FLNC, Filamin C in Macaca mulatta

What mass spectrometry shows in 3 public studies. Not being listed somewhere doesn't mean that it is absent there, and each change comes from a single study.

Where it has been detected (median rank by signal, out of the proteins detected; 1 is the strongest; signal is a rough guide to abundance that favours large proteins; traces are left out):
- cecum	no. 95 of 6500 (1 study)
- aortic arch	no. 84 of 4800 (1 study)
- ileocecum	no. 110 of 5300 (1 study)
- carotid artery	no. 110 of 4500 (1 study)
- uterus	no. 130 of 4800 (1 study)
- skeletal muscle	no. 91 of 2000 (1 study)
- femoral artery	no. 130 of 3500 (1 study)
- lung	no. 180 of 6200 (1 study)
- femoral vein	no. 140 of 3300 (1 study)
- skin of back	no. 180 of 5300 (1 study)
- stomach	no. 240 of 6600 (1 study)
- heart	no. 170 of 3300 (1 study)
- fallopian tube	no. 250 of 6400 (1 study)
- duodenum	no. 300 of 5900 (1 study)
- facial skin	no. 260 of 3400 (1 study)
- ovary	no. 560 of 4400 (1 study)
- thyroid gland	no. 630 of 5000 (1 study)
- spleen	no. 760 of 6400 (1 study)
- pituitary gland	no. 1400 of 7200 (1 study)
- pancreas	no. 1200 of 5300 (1 study)
- kidney	no. 1500 of 5900 (1 study)
- adrenal gland	no. 2400 of 7100 (1 study)
- thymus	no. 2700 of 6800 (1 study)
- hypothalamus	no. 3000 of 6100 (1 study)
- hippocampus	no. 3600 of 5800 (1 study)
- liver	no. 3300 of 4900 (1 study)
- frontal pole	no. 4000 of 6000 (1 study)

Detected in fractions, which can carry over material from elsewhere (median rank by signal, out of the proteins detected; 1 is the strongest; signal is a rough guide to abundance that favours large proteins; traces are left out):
- lens nucleus, water-insoluble fraction	no. 69 of 270 (1 study)

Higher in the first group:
- water-insoluble vs water-soluble fraction, young — lens nucleus of female rhesus macaques — 5.4× (n=4)

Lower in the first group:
- gestation day 110 vs day 85 — albumin-depleted amniotic fluid from pregnant rhesus macaques — 1.6× (n=7)
- gestation day 135 vs day 85 — albumin-depleted amniotic fluid from pregnant rhesus macaques — 1.9× (n=7)
- elderly (23-27 years) vs young adult (7-8 years) — aortic arch of female rhesus macaques — 1.6× (n=4)